Title: Mus musculus BAG family molecular chaperone regulator 3 (Bag3) (entries 1 to 193 of 387)

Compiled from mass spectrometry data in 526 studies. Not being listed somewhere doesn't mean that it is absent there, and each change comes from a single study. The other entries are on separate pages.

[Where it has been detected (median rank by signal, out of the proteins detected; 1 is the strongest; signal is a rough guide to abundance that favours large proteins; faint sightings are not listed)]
- diaphragm; no. 230 of 6100 (1 study)
- NCU10K cells; no. 240 of 3600 (1 study)
- flexor digitorum brevis muscle; no. 170 of 1700 (1 study)
- Renca cells; no. 160 of 920 (1 study)
- left ventricle; no. 360 of 4600 (7 studies, 160 to 1500)
- quadriceps muscle; no. 310 of 3100 (3 studies, 170 to 700)
- extensor digitorum longus muscle; no. 340 of 3400 (2 studies, 210 to 470)
- heart; no. 370 of 3400 (37 studies, middle half 280 to 480)
- muscle; no. 380 of 3500 (2 studies, 340 to 420)
- soleus muscle; no. 340 of 2700 (9 studies, middle half 280 to 420)
- muscle-tendon junction; no. 400 of 3400 (1 study)
- skin fibroblasts; no. 510 of 5400 (1 study)
- right ventricle; no. 500 of 4800 (4 studies, 310 to 1000)
- skeletal muscle; no. 420 of 3200 (16 studies, middle half 320 to 640)
- orthotopic ovarian tumor; no. 220 of 930 (1 study)
- heart infarct border zone; no. 400 of 2900 (1 study)
- skeletal muscle fibers; no. 290 of 1500 (3 studies, 120 to 820)
- E0771 cells; no. 660 of 6000 (1 study)
- rectus femoris muscle; no. 460 of 2700 (1 study)
- gastrocnemius muscle; no. 500 of 3100 (6 studies, 280 to 780)
- peripheral nerve; no. 490 of 2900 (1 study)
- tibialis anterior muscle; no. 410 of 1900 (4 studies, 330 to 720)
- Neuro-2a cells; no. 740 of 5200 (4 studies, 470 to 960)
- large intestine; no. 880 of 7300 (1 study)
- NIH-3T3 cells; no. 710 of 4600 (8 studies, middle half 530 to 760)
- cardiomyocytes; no. 430 of 1600 (4 studies, 300 to 770)
- triceps brachii muscle; no. 490 of 2000 (1 study)
- heart left ventricle; no. 590 of 2900 (7 studies, 220 to 1300)
- gonadal adipose tissue; no. 900 of 6400 (1 study)
- trachea; no. 410 of 1300 (1 study)
- aortic root; no. 570 of 2400 (1 study)
- lung fibroblasts; no. 980 of 7100 (1 study)
- cecal submucosal edema; no. 530 of 2100 (1 study)
- cardiac outflow tract; no. 960 of 6200 (1 study)
- fibroblasts; no. 970 of 6400 (2 studies, 830 to 1100)
- pericytes; no. 870 of 5000 (1 study)
- MC3T3 cells; no. 280 of 480 (1 study)
- hepatoma cells; no. 1200 of 8600 (1 study)
- left atrium; no. 920 of 5300 (2 studies, 470 to 1400)
- dorsal root ganglion; no. 1200 of 7900 (3 studies, 290 to 1500)
- primary hepatocytes; no. 930 of 4900 (2 studies, 800 to 1100)
- muscle stem cells; no. 1000 of 5900 (2 studies, 400 to 1600)
- right atrium; no. 990 of 5500 (2 studies, 450 to 1500)
- reprogrammed hepatocytes; no. 830 of 3800 (1 study)
- ML-1 cells; no. 1100 of 7000 (1 study)
- saliva; no. 710 of 2700 (1 study)
- sciatic nerve; no. 1000 of 5500 (6 studies, 450 to 2300)
- B16-F10 cells; no. 1200 of 7400 (1 study)
- MEF cells; no. 1000 of 5100 (1 study)
- epididymal white adipose tissue; no. 1000 of 4800 (5 studies, 840 to 1600)
- renal proximal tubule cells; no. 660 of 2000 (1 study)
- C2C12 myotubes; no. 930 of 3700 (4 studies, 620 to 1500)
- CLU177 cells; no. 1000 of 4100 (1 study)
- primary myoblasts; no. 1100 of 5000 (2 studies, 930 to 1300)
- sublingual gland; no. 980 of 3900 (1 study)
- calvarial osteoblasts; no. 1100 of 4800 (1 study)
- hepatocytes; no. 1200 of 5300 (4 studies, 500 to 2000)
- podocytes; no. 1400 of 7400 (1 study)
- intestinal smooth muscle; no. 500 of 960 (1 study)
- cortico-hippocampal neurons; no. 1000 of 3800 (1 study)
- aorta; no. 980 of 3600 (5 studies, 600 to 1200)
- thoracic aorta; no. 1500 of 7900 (1 study)
- MPC3 cells; no. 870 of 2500 (1 study)
- paw skin; no. 1400 of 6900 (2 studies, 1300 to 1600)
- C2C12 myoblasts; no. 720 of 1700 (1 study)
- cardiac endothelial cells; no. 810 of 2100 (1 study)
- C2C12 cells; no. 1400 of 6100 (2 studies, 680 to 2000)
- astrocytes; no. 1500 of 6800 (2 studies, 720 to 2200)
- spinal cord; no. 1100 of 3400 (4 studies, 1000 to 1700)
- forebrain; no. 1600 of 7600 (1 study)
- embryonic fibroblasts; no. 1300 of 5000 (25 studies, middle half 1200 to 1500)
- Pfa1 cells; no. 1200 of 4100 (1 study)
- visceral adipose tissue; no. 1500 of 6300 (2 studies, 910 to 2200)
- stomach; no. 1700 of 7700 (3 studies, 1100 to 1800)
- cortical astrocytes; no. 1200 of 3900 (2 studies, 490 to 2000)
- subcutaneous white adipose tissue; no. 1500 of 6100 (3 studies, 860 to 1900)
- cecum; no. 1300 of 4200 (1 study)
- tendon; no. 1100 of 3000 (2 studies, 1000 to 1200)
- liver; no. 1400 of 4800 (86 studies, middle half 990 to 1700)
- Hepa 1-6 cells; no. 1600 of 6100 (2 studies, 1500 to 1700)
- gonadal white adipocytes; no. 1800 of 7600 (1 study)
- LLC cells; no. 1500 of 5500 (1 study)
- TtT/GF cells; no. 930 of 2000 (1 study)
- blood plasma; no. 1100 of 2400 (1 study)
- granulosa cells; no. 1200 of 3200 (1 study)
- colon (Mus musculus with Citrobacter rodentium); no. 1500 of 4700 (1 study)
- lung; no. 1700 of 5700 (18 studies, middle half 1300 to 2100)
- pulmonary artery smooth muscle cells; no. 1000 of 2200 (1 study)
- prostate; no. 1300 of 3100 (2 studies, 1100 to 1400)
- subcutaneous adipose tissue; no. 1800 of 6200 (2 studies, 1200 to 2400)
- pancreas; no. 1900 of 7000 (3 studies, 1900 to 2100)
- adipose tissue; no. 1900 of 6500 (1 study)
- lymph node fibroblastic reticular cells; no. 1200 of 2800 (1 study)
- colon epithelial cells; no. 1900 of 6800 (3 studies, 1300 to 2500)
- B16 cells; no. 1800 of 5600 (1 study)
- submandibular gland; no. 1500 of 3900 (1 study)
- lens fiber cells; no. 1200 of 2300 (1 study)
- glomeruli; no. 2500 of 9700 (1 study)
- bEnd.3 cells; no. 1800 of 5300 (2 studies)
- CT26 cells; no. 1200 of 2100 (1 study)
- intestine; no. 2200 of 7600 (3 studies, 1700 to 2200)
- mammary tumor cells; no. 1300 of 2800 (2 studies, 870 to 1800)
- Y1 cells; no. 1500 of 3400 (1 study)
- LM3 cells; no. 1900 of 5800 (1 study)
- brain endothelial cells; no. 1700 of 4300 (5 studies, 1500 to 2300)
- muscle satellite cells; no. 1400 of 2700 (1 study)
- neuroblastoma tumor; no. 2400 of 8200 (2 studies, 1900 to 2900)
- posterior presomitic mesoderm; no. 2300 of 7400 (1 study)
- AML12 cells; no. 1700 of 4100 (3 studies, 1700 to 1800)
- abscess interface (Mus musculus with Staphylococcus aureus); no. 1300 of 2200 (1 study)
- brown adipose tissue; no. 1900 of 4700 (7 studies, 1200 to 2700)
- pluripotent stem cells; no. 2300 of 7000 (1 study)
- lung tumor; no. 2000 of 5000 (2 studies, 1800 to 2100)
- forepaw; no. 1600 of 3500 (1 study)
- MH22a cells; no. 2200 of 6300 (1 study)
- mast cells; no. 2300 of 6600 (1 study)
- back skin; no. 1700 of 3600 (1 study)
- colon; no. 1900 of 4400 (8 studies, middle half 1600 to 2200)
- thymus; no. 2600 of 7900 (2 studies, 1600 to 3500)
- cultured microglia; no. 2400 of 7000 (1 study)
- tenocytes; no. 2300 of 6200 (1 study)
- blastocyst; no. 2000 of 4400 (3 studies, 1700 to 2900)
- liver sinusoidal endothelial cells; no. 2400 of 6500 (1 study)
- small cell lung cancer cells; no. 2300 of 5700 (1 study)
- anterior presomitic mesoderm; no. 2600 of 7500 (1 study)
- cerebrospinal fluid; no. 1600 of 2800 (1 study)
- ovary; no. 2500 of 6900 (2 studies, 2100 to 2900)
- jejunum; no. 2200 of 5400 (3 studies, 1200 to 2700)
- somites; no. 2700 of 7500 (1 study)
- kidney; no. 2500 of 6700 (9 studies, middle half 2200 to 4000)
- small intestine; no. 2400 of 6000 (2 studies, 1500 to 3300)
- superior mesenteric artery; no. 1500 of 2400 (1 study)
- embryo head; no. 2800 of 7400 (1 study)
- skin; no. 1700 of 2700 (3 studies, 1400 to 2400)
- gastruloids; no. 2400 of 5000 (1 study)
- pancreatic cancer cells; no. 2900 of 7100 (1 study)
- NSC-34 cells; no. 2700 of 6300 (1 study)
- Paneth cells (Mus musculus with Salmonella enterica); no. 2300 of 4600 (1 study)
- spinal cord stem cell cultures; no. 3000 of 7700 (1 study)
- distal colon; no. 2700 of 6000 (1 study)
- kidney glomerulus; no. 3300 of 8800 (1 study)
- proximal colon; no. 2700 of 5900 (1 study)
- 3T3-L1 adipocytes; no. 1900 of 3000 (1 study)
- embryonic stem cells; no. 2600 of 5300 (20 studies, middle half 1600 to 3500)
- spinal cord neural stem cells; no. 2600 of 5400 (1 study)
- Paneth cells; no. 2400 of 4600 (1 study)
- immortalized bone marrow-derived macrophages; no. 2600 of 5100 (3 studies, 2100 to 3900)
- bone marrow-derived macrophages; no. 2900 of 6200 (7 studies, 1400 to 4300)
- hippocampus; no. 3000 of 6700 (10 studies, middle half 2800 to 4200)
- circle of Willis; no. 2300 of 4000 (1 study)
- MutuDC cells; no. 3000 of 6400 (1 study)
- Hoxb8-derived macrophages; no. 2700 of 5100 (2 studies, 2300 to 3100)
- cortical cultures; no. 2500 of 4200 (1 study)
- morula; no. 2500 of 4300 (2 studies, 1700 to 3400)
- mIMCD3 cells; no. 2900 of 5400 (1 study)
- cortex; no. 3200 of 6700 (1 study)
- macrophages; no. 2900 of 5500 (2 studies, 2700 to 3200)
- lung adenocarcinoma cells; no. 3000 of 5500 (1 study)
- embryo; no. 3000 of 5700 (1 study)
- cortical cultures (Mus musculus with Human alphaherpesvirus 1); no. 2600 of 4100 (1 study)
- BV-2 cells; no. 3200 of 6200 (3 studies, 3200 to 5500)
- KPK cells; no. 2500 of 3700 (1 study)
- thalamus; no. 3800 of 8800 (1 study)
- pancreatic islets; no. 3200 of 5900 (5 studies, 1300 to 3600)
- brain; no. 3400 of 6300 (20 studies, middle half 2800 to 4000)
- CD8+ T cells; no. 3800 of 7700 (3 studies, 2000 to 4700)
- kidney medullary cells; no. 2800 of 4200 (1 study)
- glomerulus; no. 3500 of 6300 (3 studies, 2000 to 3600)
- head; no. 3300 of 5800 (1 study)
- spleen; no. 4000 of 8300 (5 studies, 2000 to 5300)
- microglia; no. 3600 of 6700 (4 studies, 2900 to 4100)
- MIN6 cells; no. 3400 of 5600 (2 studies, 1600 to 5100)
- hippocampal neurons; no. 3800 of 7300 (2 studies, 3800 to 3900)
- cerebellum; no. 3700 of 6600 (5 studies, 1600 to 4600)
- IMG microglial cells; no. 4100 of 7700 (2 studies, 3100 to 5100)
- ileum; no. 3700 of 6100 (1 study)
- RAW264.7 cells; no. 3300 of 4900 (3 studies, 1500 to 3900)
- BMA3.1A7 cells; no. 3500 of 5500 (1 study)
- round spermatids; no. 3700 of 6100 (2 studies, 3100 to 4300)
- hypothalamus; no. 3900 of 6300 (3 studies, 3800 to 4200)
- bone marrow inflammatory monocytes; no. 4000 of 6700 (1 study)
- cerebral cortex; no. 4200 of 7000 (5 studies, 3500 to 4600)
- cancer-associated fibroblasts; no. 3800 of 5500 (1 study)
- prefrontal cortex; no. 4100 of 6300 (2 studies, 3700 to 4400)
- J774A.1 cells; no. 4000 of 5900 (1 study)
- testis; no. 5000 of 9500 (2 studies, 4400 to 5600)
- N9 microglia; no. 4100 of 6300 (1 study)
- peritoneal macrophages; no. 4300 of 6800 (1 study)
- bone marrow; no. 4100 of 6200 (1 study)
- spermatogonia; no. 4500 of 7300 (1 study)
- intestinal epithelial cells; no. 4500 of 7300 (1 study)
- striatum; no. 4900 of 8300 (2 studies, 4800 to 4900)
- mammary xenograft tumor (Homo sapiens with Mus musculus); no. 5100 of 8100 (1 study)